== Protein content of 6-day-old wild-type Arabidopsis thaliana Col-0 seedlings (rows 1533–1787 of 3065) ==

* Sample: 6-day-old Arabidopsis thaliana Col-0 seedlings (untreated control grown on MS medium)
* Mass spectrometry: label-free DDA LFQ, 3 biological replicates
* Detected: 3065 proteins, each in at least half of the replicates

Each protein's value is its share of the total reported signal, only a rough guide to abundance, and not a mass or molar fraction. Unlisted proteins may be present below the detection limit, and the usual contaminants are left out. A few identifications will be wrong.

* Probable inactive receptor kinase At3g02880 (At3g02880) [Q9M8T0]: 69 ppm
* ATP-dependent 6-phosphofructokinase 7 (PFK7/PFK3) [Q9C5J7]: 69 ppm
* Oil body-associated protein 2A (OBAP2A) [Q941A4]: 69 ppm
* Acyl-CoA-binding domain-containing protein 4 (ACBP4) [Q9MA55]: 69 ppm
* AT1G01800 protein (At1g01800) [Q94K30]: 69 ppm
* Transketolase-2, chloroplastic (TKL-2) [F4IW47]: 69 ppm
* UDP-glucose:glycoprotein glucosyltransferase (UGGT) [Q0WL80]: 68 ppm
* Protein HIGH CHLOROPHYLL FLUORESCENCE PHENOTYPE 173, chloroplastic (HCF173) [Q8W4D6]: 68 ppm
* 3-ketoacyl-CoA thiolase 5, peroxisomal (KAT5) [Q570C8]: 68 ppm
* Protease Do-like 1, chloroplastic (DEGP1) [O22609]: 68 ppm, seen in 2 of 3
* Uncharacterized protein (AXX17_At3g49800) [A0A178VDI1]: 68 ppm
* A-kinase anchor-like protein (RBB1) [F4KHD5]: 68 ppm
* Alpha-galactosidase 3 (AGAL3) [Q8VXZ7]: 68 ppm
* Uncharacterized protein At2g37970 (T8P21.12) [Q9SH90]: 68 ppm
* Alpha/beta-Hydrolases superfamily protein (At2g32520) [O80889]: 67 ppm
* Photosystem I assembly protein Ycf4 (ycf4) [P56788]: 67 ppm
* Cytosolic calcium-binding protein 1 (CCaP1) [Q9SXE9]: 67 ppm
* ABC transporter F family member 4 (ABCF4) [Q9M1H3]: 67 ppm
* Glycerophosphodiester phosphodiesterase GDPDL1 (GDPDL1) [Q7Y208]: 67 ppm
* Peroxisomal 2,4-dienoyl-CoA reductase [(3E)-enoyl-CoA-producing] (At3g12800) [Q9LTV6]: 67 ppm
* ATP sulfurylase 2 (APS2) [Q43870]: 67 ppm
* Phosphoethanolamine N-methyltransferase 1 (NMT1) [Q9FR44]: 67 ppm
* UDP-glucuronic acid decarboxylase 2 (UXS2) [Q9LZI2]: 67 ppm
* Glycerol-3-phosphate acyltransferase, chloroplastic (ATS1) [Q43307]: 67 ppm
* Aldehyde dehydrogenase family 3 member H1 (ALDH3H1) [Q70DU8]: 67 ppm
* Jacalin-related lectin 4 (JAL4) [Q9LQ31]: 67 ppm
* Guanosine deaminase (GSDA) [Q94BU8]: 67 ppm
* GrpE protein homolog (F7F23.11) [Q9C8X4]: 67 ppm
* Phospholipase D delta (PLDDELTA) [Q9C5Y0]: 66 ppm
* HXXXD-type acyl-transferase family protein (DCF) [Q9SMM7]: 66 ppm
* Profilin-2 (PRF2) [Q42418]: 66 ppm
* Large ribosomal subunit protein bL19cz (At4g17560) [Q8W463]: 66 ppm
* GPI-anchored adhesin-like protein (MRO11.7) [Q9FF91]: 66 ppm
* Phenylalanine ammonia-lyase 1 (PAL1) [P35510]: 66 ppm
* Signal recognition particle subunit SRP72 (At1g67680) [Q9FXD4]: 66 ppm
* Probable plastid-lipid-associated protein 12, chloroplastic (PAP12) [Q8LAP6]: 66 ppm
* ATP-citrate synthase beta chain protein 2 (ACLB-2) [Q9FGX1]: 66 ppm
* Probable carboxylesterase 5 (CXE5) [Q9FX94]: 66 ppm
* At3g18035 (HON4) [Q9LSK7]: 66 ppm
* PsbP domain-containing protein 5, chloroplastic (PPD5) [P82715]: 66 ppm
* Bifunctional D-cysteine desulfhydrase/1-aminocyclopropane-1-carboxylate deaminase, mitochondrial (DCD) [F4HYF3]: 66 ppm
* UDP-glycosyltransferase 88A1 (UGT88A1) [Q9LK73]: 66 ppm
* Small ribosomal subunit protein uS19x (RPS15D) [Q9FY64]: 65 ppm
* Allene oxide cyclase 2, chloroplastic (AOC2) [Q9LS02]: 65 ppm
* Phosphoribosylformylglycinamidine cyclo-ligase, chloroplastic (PUR5) [Q05728]: 65 ppm
* ATP phosphoribosyltransferase 1, chloroplastic (HISN1A) [Q9S762]: 65 ppm
* Cytochrome P450 84A1 (CYP84A1) [Q42600]: 65 ppm
* Valine--tRNA ligase, chloroplastic/mitochondrial 2 (EMB2247) [F4KE63]: 65 ppm
* Dirigent protein 20 (DIR20) [Q9C891]: 65 ppm
* NAD-dependent malic enzyme 1, mitochondrial (NAD-ME1) [Q9SIU0]: 65 ppm
* Chloroplastic import inner membrane translocase subunit HP30-1 (HP30-1) [Q9SCK3]: 65 ppm
* TBCC domain-containing protein 1 (T10K17.100) [Q9M2Q9]: 65 ppm
* Protein SUPPRESSOR OF QUENCHING 1, chloroplastic (SOQ1) [Q8VZ10]: 65 ppm
* Thylakoid lumenal 17.4 kDa protein, chloroplastic (TL17) [P81760]: 65 ppm
* Small ribosomal subunit protein uS17 N-terminal domain-containing protein (AXX17_At2g19730) [A0A178VR00]: 64 ppm
* Ras-related protein RABA4a (RABA4A) [Q9FJN8]: 64 ppm
* Probable methyltransferase PMT2 (At1g26850) [B9DFI7]: 64 ppm
* WPP domain-containing protein 2 (WPP2) [Q9C500]: 64 ppm
* Two pore calcium channel protein 1 (TPC1) [Q94KI8]: 64 ppm
* Thioredoxin H5 (TRX5) [Q39241]: 64 ppm
* Lectin-like protein LEC (LEC) [Q9LJR2]: 64 ppm
* Translation initiation factor IF3-2, chloroplastic (IF3-2) [O82234]: 64 ppm
* Protein STRICTOSIDINE SYNTHASE-LIKE 9 (SSL9) [Q9M1J6]: 64 ppm
* Methionine aminopeptidase 1B, chloroplastic (MAP1B) [Q9FV52]: 64 ppm
* ATP-dependent zinc metalloprotease FTSH 4, mitochondrial (FTSH4) [O80983]: 63 ppm
* glucose-6-phosphate 1-epimerase (At4g25900) [Q940G5]: 63 ppm
* Phosphoribosylaminoimidazole-succinocarboxamide synthase, chloroplastic (PUR7) [P38025]: 63 ppm
* Ubiquitin carboxyl-terminal hydrolase 14 (UBP14) [Q8L6Y1]: 63 ppm
* Developmentally-regulated G-protein 3 (DRG3) [Q9SVA6]: 63 ppm
* Phospholipase A1-IIdelta (At2g42690) [Q9SJI7]: 63 ppm
* Protein KINESIN LIGHT CHAIN-RELATED 1 (KLCR1) [O81629]: 63 ppm
* Peptide deformylase 1B, chloroplastic/mitochondrial (PDF1B) [Q9FUZ2]: 63 ppm
* YTH domain-containing protein ECT2 (ECT2) [Q9LJE5]: 63 ppm
* Protein mago nashi homolog (MAGO) [O23676]: 63 ppm
* Aromatic aminotransferase ISS1 (ISS1) [Q9C969]: 62 ppm
* Glutathione S-transferase T1 (GSTT1) [Q9ZRT5]: 62 ppm
* Proteasome subunit alpha type-6-A (PAA1) [O81146]: 62 ppm
* Small COPII coat GTPase SAR1B (SAR1B) [Q01474]: 62 ppm
* Early nodulin-like protein 14 (ENODL14) [Q9SK27]: 62 ppm
* DnaJ protein ERDJ2A (ERDJ2A) [Q0WT48]: 62 ppm
* Sec-independent protein translocase protein TATB, chloroplastic (TATB) [Q9XH75]: 62 ppm
* Tyrosine--tRNA ligase, chloroplastic/mitochondrial (EMB2768) [Q9M876]: 62 ppm
* Nodulin/glutamine synthase-like protein (NODGS) [F4J9A0]: 62 ppm
* Small ribosomal subunit protein eS27w (RPS27D) [Q8L953]: 62 ppm, seen in 2 of 3
* Large ribosomal subunit protein uL18y (RPL5B) [P49227]: 62 ppm
* Probable aquaporin PIP1-4 (PIP1.4) [Q39196]: 62 ppm
* Peroxidase 71 (PER71) [Q43387]: 62 ppm
* Cystathionine beta-lyase, chloroplastic (At3g57050) [P53780]: 62 ppm
* NADH dehydrogenase [ubiquinone] 1 alpha subcomplex subunit 6 (At3g12260) [Q9LHI0]: 61 ppm
* Cysteine--tRNA ligase 2, cytoplasmic (At5g38830) [B3LFA4]: 61 ppm
* MLP-like protein 328 (MLP328) [Q9ZVF3]: 61 ppm
* Calcium-transporting ATPase 1, endoplasmic reticulum-type (ECA1) [P92939]: 61 ppm
* Eukaryotic aspartyl protease family protein (F15G16.210) [Q9M356]: 61 ppm
* La protein 1 (LA1) [Q93ZV7]: 61 ppm
* Carotene epsilon-monooxygenase, chloroplastic (CYP97C1) [Q6TBX7]: 61 ppm
* Purple acid phosphatase 10 (PAP10) [Q9SIV9]: 61 ppm
* Ubiquitin-activating enzyme E1 2 (UBA2) [P92974]: 61 ppm
* Aluminum induced protein with YGL and LRDR motifs (At3g22850) [Q9LIL3]: 61 ppm
* YbaK/aminoacyl-tRNA synthetase-associated domain-containing protein (At1g44835) [Q8GXG9]: 61 ppm
* Rhodanese-like domain-containing protein 11, chloroplastic (STR11) [Q0WWT7]: 60 ppm
* Indole-3-glycerol phosphate synthase, chloroplastic (IGPS) [P49572]: 60 ppm
* Tryptophan--tRNA ligase, chloroplastic/mitochondrial (OVA4) [Q8RXE9]: 60 ppm
* Anthranilate phosphoribosyltransferase, chloroplastic (PAT1) [Q02166]: 60 ppm
* Monothiol glutaredoxin-S17 (GRXS17) [Q9ZPH2]: 60 ppm
* Fumarylacetoacetase (FAH) [Q8RW90]: 60 ppm
* Protein SGT1 homolog B (SGT1B) [Q9SUT5]: 60 ppm, seen in 2 of 3
* Lysine--tRNA ligase, chloroplastic/mitochondrial (OVA5) [Q9LJE2]: 60 ppm
* Prolyl carboxypeptidase like protein (At4g36195) [Q94CC6]: 60 ppm
* Tetratricopeptide repeat (TPR)-like superfamily protein (At3g53560) [Q8L606]: 60 ppm
* Ferredoxin--NADP reductase, root isozyme 2, chloroplastic (RFNR2) [Q9S9P8]: 60 ppm
* Hydroxyacylglutathione hydrolase cytoplasmic (GLX2-2) [O24496]: 59 ppm
* AT3g23700/MYM9_3 (SRRP1) [Q9LK47]: 59 ppm
* Cinnamoyl-CoA reductase 1 (CCR1) [Q9S9N9]: 59 ppm
* Importin beta-like SAD2 homolog (At3g59020) [F4J738]: 59 ppm
* NADH dehydrogenase [ubiquinone] 1 beta subcomplex subunit 7 (At2g02050) [Q9SKC9]: 59 ppm
* Single-stranded DNA-binding protein WHY3, chloroplastic (WHY3) [Q66GR6]: 59 ppm
* Isoflavone reductase homolog P3 (At1g75280) [P52577]: 59 ppm
* Ribulose bisphosphate carboxylase/oxygenase activase, chloroplastic (At1g73110) [Q9AST9]: 59 ppm
* Probable nucleoredoxin 1 (At1g60420) [O80763]: 59 ppm
* Nucleic acid-binding, OB-fold-like protein (SDP) [Q94AJ9]: 59 ppm
* ATP-dependent Clp protease proteolytic subunit 2, mitochondrial (CLPP2) [Q9FN42]: 59 ppm
* Cytochrome P450 83B1 (CYP83B1) [O65782]: 59 ppm
* Oxysterol-binding protein-related protein 3C (ORP3C) [Q93Y40]: 59 ppm
* UDP-D-apiose/UDP-D-xylose synthase 2 (AXS2) [Q9SGE0]: 58 ppm
* Bifunctional protein FolD 4, chloroplastic (FOLD4) [O65271]: 58 ppm
* 3-hydroxyacyl-[acyl-carrier-protein] dehydratase (At2g22230) [Q9SIE3]: 58 ppm
* Serine/arginine-rich splicing factor SR34A (SR34A) [A2RVS6]: 58 ppm
* At1g29850/F1N18_19 (PDCD5) [Q9FXG0]: 58 ppm
* Malate dehydrogenase 2, cytoplasmic (MDH2) [P57106]: 58 ppm
* At5g24165 (At5g24165) [Q8LDQ8]: 58 ppm
* Ultraviolet-B receptor UVR8 (UVR8) [Q9FN03]: 58 ppm
* Early nodulin-like protein 17 (ENODL17) [Q39131]: 58 ppm
* Cyclase-like protein 1 (CYCLASE1) [Q93V74]: 58 ppm
* Peptidyl-prolyl cis-trans isomerase FKBP12 (FKBP12) [Q8LGG0]: 58 ppm
* Cinnamoyl-CoA reductase-like protein (MQJ2.6) [Q9FGH3]: 58 ppm
* Transmembrane emp24 domain-containing protein p24beta3 (At3g22845) [Q9LIL4]: 58 ppm
* AT4g37300/C7A10_60 (MEE59) [O23157]: 58 ppm, seen in 2 of 3
* Tetratricopeptide repeat domain-containing protein PYG7, chloroplastic (PYG7) [B9DHG0]: 58 ppm
* Shikimate O-hydroxycinnamoyltransferase (HST) [Q9FI78]: 58 ppm
* Methylthioribose-1-phosphate isomerase (At2g05830) [Q9ZUG4]: 58 ppm
* Pyridoxal kinase (PK) [Q8W1X2]: 57 ppm
* Tropinone reductase homolog At2g29340 (At2g29340) [F4IKM1]: 57 ppm
* Probable dolichyl-diphosphooligosaccharide--protein glycosyltransferase subunit 3B (OST3B) [Q9SYB5]: 57 ppm
* MICOS complex subunit MIC60, mitochondrial (MIC60) [Q9ASV5]: 57 ppm
* AP-1 complex subunit gamma-2 (At1g60070) [Q9ZUI6]: 57 ppm
* 6-phosphogluconolactonase 3, chloroplastic (PGL3) [Q84WW2]: 57 ppm
* Protein disulfide isomerase-like 1-6 (PDIL1-6) [Q66GQ3]: 57 ppm
* ATP-dependent zinc metalloprotease FTSH 1, chloroplastic (FTSH1) [Q39102]: 57 ppm
* Protein transport protein SEC24 B (SEC24B) [Q9M291]: 57 ppm
* ADP,ATP carrier protein 1, chloroplastic (AATP1) [Q39002]: 57 ppm
* soluble epoxide hydrolase (SEH) [Q42566]: 57 ppm
* Non-specific lipid transfer protein GPI-anchored 1 (LTPG1) [Q9C7F7]: 57 ppm
* Putative DNA-binding protein At1g48610 (At1g48610) [Q94AD1]: 56 ppm
* Histone deacetylase HDT2 (HDT2) [Q56WH4]: 56 ppm
* Isoleucine--tRNA ligase, chloroplastic/mitochondrial (OVA2) [Q8RXK8]: 56 ppm
* Nuclear transport factor 2A (NTF2A) [Q9FZK4]: 56 ppm
* Probable carboxylesterase 12 (CXE12) [Q9SMN0]: 56 ppm
* ABC transporter B family member 28 (ABCB28) [Q8LPQ6]: 56 ppm
* Ketose-bisphosphate aldolase class-II family protein (At1g18270) [Q8VYC5]: 56 ppm
* Chloroplast envelope quinone oxidoreductase homolog (CEQORH) [Q9SV68]: 56 ppm
* Prolyl endopeptidase (AXX17_At1g44580) [A0A178WF37]: 56 ppm
* Protein STRICTOSIDINE SYNTHASE-LIKE 12 (SSL12) [P94111]: 56 ppm
* Acid beta-fructofuranosidase 4, vacuolar (BFRUCT4) [Q39041]: 56 ppm
* Hsp70-Hsp90 organizing protein 2 (HOP2) [Q5XEP2]: 56 ppm
* Probable inactive shikimate kinase like 2, chloroplastic (SKL2) [O82290]: 56 ppm
* Prohibitin-6, mitochondrial (PHB6) [Q9SIL6]: 56 ppm
* GCN5-related N-acetyltransferase 8 (GNAT8) [Q9ZV06]: 55 ppm
* ABC transporter F family member 3 (ABCF3) [Q8H0V6]: 55 ppm
* At4g16450 (DL4250W) [Q84W12]: 55 ppm
* Cinnamyl alcohol dehydrogenase 7 (CAD7) [Q02971]: 55 ppm
* Superoxide dismutase [Cu-Zn] 1 (CSD1) [P24704]: 55 ppm
* GDSL esterase/lipase At5g45950 (At5g45950) [Q9FJ41]: 55 ppm
* H/ACA ribonucleoprotein complex subunit 2-like protein (At5g08180) [Q9LEY9]: 55 ppm
* indole-3-glycerol-phosphate synthase (MIF21.11) [A8MS79]: 55 ppm
* Chaperone protein dnaJ 2 (ATJ2) [P42825]: 55 ppm
* Ras-related protein RABG3a (RABG3A) [Q948K8]: 55 ppm
* Methylesterase 10 (MES10) [Q8S9K8]: 55 ppm
* Nuclear protein-like (MSJ1.11) [Q9FMF9]: 55 ppm
* MLP-like protein 329 (MLP329) [Q9ZVF2]: 55 ppm
* Dynamin-2A (DRP2A) [Q9SE83]: 55 ppm
* Pyrophosphate--fructose 6-phosphate 1-phosphotransferase subunit alpha 2 (PFP-ALPHA2) [Q9C9K3]: 54 ppm
* ATPase GET3A (GET3A) [Q949M9]: 54 ppm
* Endochitinase At2g43610 (At2g43610) [O22842]: 54 ppm
* Cellulose synthase A catalytic subunit 3 [UDP-forming] (CESA3) [Q941L0]: 54 ppm
* At1g54500/F20D21_31 (At1g54500) [Q9SLI4]: 54 ppm
* Alkaline-phosphatase-like family protein (At4g29680) [Q9SU83]: 54 ppm
* Glutamate--tRNA ligase, chloroplastic/mitochondrial (OVA3) [Q9FEA2]: 54 ppm
* Preprotein translocase subunit SCY1, chloroplastic (SCY1) [Q38885]: 54 ppm
* Uncharacterized protein At1g01170/F6F3_5 (At1g01170/F6F3_5) [Q8GXJ9]: 54 ppm
* Protein BIIDXI (BDX) [Q8LAR0]: 54 ppm
* F13M7.16 protein (At1g04850) [Q9MAT3]: 54 ppm
* Tetraspanin-18 (TOM2AH2) [Q93XY5]: 54 ppm
* Probable 3-beta-hydroxysteroid-Delta(8),Delta(7)-isomerase (At1g20050) [O48962]: 54 ppm
* Trafficking protein particle complex subunit (TRAPPC3) [Q9FFV2]: 54 ppm
* Ubiquitin-conjugating enzyme E2 variant 1C (UEV1C) [Q9SJ44]: 54 ppm
* Thioredoxin F2, chloroplastic (At5g16400) [Q9XFH9]: 54 ppm
* Protein COFACTOR ASSEMBLY OF COMPLEX C SUBUNIT B CCB1, chloroplastic (CCB1) [Q9LSE4]: 54 ppm
* Ras-related protein RABF1 (RABF1) [Q9CB01]: 54 ppm, seen in 2 of 3
* DNA-directed RNA polymerase subunit beta (rpoB) [P50546]: 54 ppm
* SEC1 family transport protein SLY1 (SLY1) [Q9SL48]: 54 ppm
* Proline-rich protein 3 (PRP3) [Q9LZJ7]: 54 ppm
* Probable methyltransferase PMT24 (At1g29470) [Q6NPR7]: 54 ppm
* Beta-hexosaminidase 1 (HEXO1) [A7WM73]: 54 ppm
* Multiprotein-bridging factor 1a (MBF1A) [Q9SJI8]: 53 ppm
* Pyruvate kinase (At5g08570) [Q9FNN1]: 53 ppm
* [Fructose-bisphosphate aldolase]-lysine N-methyltransferase, chloroplastic (LSMT-L) [Q9XI84]: 53 ppm
* TLD-domain containing nucleolar protein (OXR5) [Q9FKA3]: 53 ppm
* Root phototropism protein 2 (RPT2) [Q682S0]: 53 ppm
* Thiosulfate sulfurtransferase 16, chloroplastic (STR16) [Q39129]: 53 ppm
* FHA domain-containing protein (AXX17_At2g17060) [A0A178VWY5]: 53 ppm
* BGLU22 (AXX17_At1g60000) [A0A178W7G9]: 53 ppm
* Reticulon-like protein B5 (RTNLB5) [O82352]: 53 ppm
* Large ribosomal subunit protein uL6x (RPL9D) [Q9SZX9]: 53 ppm
* Bifunctional riboflavin biosynthesis protein RIBA 1, chloroplastic (RIBA1) [P47924]: 53 ppm
* Probable nucleolar protein 5-1 (NOP5-1) [O04658]: 53 ppm
* Dolichyl-diphosphooligosaccharide--protein glycosyltransferase subunit 1B (OST1B) [Q9ZUA0]: 53 ppm
* Probable carboxylesterase 13 (CXE13) [Q9SMM9]: 53 ppm
* Glutathione S-transferase U13 (GSTU13) [Q9FUS6]: 53 ppm
* Polygalacturonase inhibitor 1 (PGIP1) [Q9M5J9]: 53 ppm
* AT5g60160/f15l12_20 (DAP1) [Q9LST0]: 52 ppm
* Dormancy-associated protein homolog 1 (DRMH1) [P93017]: 52 ppm
* Protein disulfide-isomerase 5-2 (PDIL5-2) [Q94F09]: 52 ppm
* Probable chalcone--flavanone isomerase 3 (CHI3) [Q8VZW3]: 52 ppm
* AT1G21500 protein (At1g21500) [C0Z3H5]: 52 ppm
* 4-coumarate--CoA ligase-like 7 (4CLL7) [Q9M0X9]: 52 ppm
* Glucosidase 2 subunit beta (PSL4) [Q9FM96]: 52 ppm
* Large ribosomal subunit protein uL13w (RPL13AD) [Q9FKC0]: 52 ppm
* ATP-dependent Clp protease proteolytic subunit 3, chloroplastic (CLPP3) [Q9SXJ6]: 52 ppm
* Large ribosomal subunit protein P2z (RPP2A) [P51407]: 52 ppm
* Cyclin-dependent kinase A-1 (CDKA-1) [P24100]: 52 ppm
* AT4g39150/T22F8_50 (At4g39150) [Q9T024]: 52 ppm
* OVARIAN TUMOR DOMAIN-containing deubiquitinating enzyme 2 (OTU2) [Q9LPT6]: 52 ppm
* Stress-response A/B barrel domain-containing protein At5g22580 (At5g22580) [Q9FK81]: 52 ppm
* Non-specific lipid transfer protein GPI-anchored 6 (LTPG6) [F4I082]: 52 ppm, seen in 2 of 3
* Rhodanese-like domain-containing protein 14, chloroplastic (At4g27700) [Q94A65]: 52 ppm, seen in 2 of 3
* RNI-like superfamily protein (EMB2004) [Q93ZV8]: 52 ppm
* FT-interacting protein 4 (FTIP4/FTIP3) [Q9C8H3]: 51 ppm
* Protein pleiotropic regulatory locus 1 (PRL1) [Q42384]: 51 ppm, seen in 2 of 3
* Cytochrome b-c1 complex subunit 6-1, mitochondrial (QCR6-1) [Q0WWE3]: 51 ppm
* Vesicle-associated membrane protein 711 (VAMP711) [O49377]: 51 ppm
* 3-phosphoshikimate 1-carboxyvinyltransferase (F27K7.11) [Q9FVP6]: 51 ppm
* Casein kinase II subunit alpha-2 (CKA2/CKA1/CKA3) [Q08466]: 51 ppm
* Sorting nexin 1 (SNX1) [Q9FG38]: 51 ppm
* Histone deacetylase HDT3 (HDT3) [Q9LZR5]: 51 ppm
* Leucine aminopeptidase (LKHA4) [Q9FY49]: 51 ppm
* COP9 signalosome complex subunit 3 (CSN3) [Q8W575]: 51 ppm
* Glucose-6-phosphate 1-dehydrogenase 1, chloroplastic (G6PD1) [Q43727]: 51 ppm
* Embryo-specific protein ATS3A (ATS3A) [Q681K2]: 51 ppm
* SEC12-like protein 2 (STL2P) [Q39221]: 51 ppm
* ARP protein (NQR) [Q9FX95]: 51 ppm
* UDP-glycosyltransferase 74B1 (UGT74B1) [O48676]: 51 ppm
* Serine/threonine-protein phosphatase 2A 65 kDa regulatory subunit A gamma isoform (PP2AA3) [Q38951]: 51 ppm
* Multiple organellar RNA editing factor 9, chloroplastic (MORF9) [Q9LPZ1]: 51 ppm
* Lon protease homolog 1, mitochondrial (LON1) [P93655]: 51 ppm
* Serine carboxypeptidase-like 34 (SCPL34) [Q0WPR4]: 51 ppm